## VPS35 endosomal protein-sorting factor-like (VPS35L), Felis catus

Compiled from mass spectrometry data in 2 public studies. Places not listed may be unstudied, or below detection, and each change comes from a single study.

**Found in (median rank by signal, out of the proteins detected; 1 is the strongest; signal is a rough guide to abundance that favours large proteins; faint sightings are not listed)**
- skeletal muscle; rank 210 of 2100 (1 study)
- adipose tissue; rank 230 of 350 (1 study)
- renal cortex; rank 1800 of 2600 (1 study)